Title: Rattus norvegicus Cenpq, Centromere protein Q

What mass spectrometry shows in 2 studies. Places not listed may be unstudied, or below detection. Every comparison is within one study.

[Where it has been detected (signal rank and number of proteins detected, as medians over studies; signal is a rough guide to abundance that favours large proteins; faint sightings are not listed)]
* INS-1 832/13 cells: no. 2100 of 3200 (1 study)
* INS-1E cells: no. 4400 of 10000 (1 study)

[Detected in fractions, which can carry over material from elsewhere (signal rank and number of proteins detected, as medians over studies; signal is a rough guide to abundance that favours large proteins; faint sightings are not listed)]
* INS-1E cells, nucleus: no. 1200 of 9300 (1 study)

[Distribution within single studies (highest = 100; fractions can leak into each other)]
* fractions of INS-1E cells: nucleus 100, membranes 17, whole 13

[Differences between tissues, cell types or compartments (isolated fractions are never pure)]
* nucleus vs total lysate [Rattus norvegicus INS-1E cells]: 7.6× higher (n=3)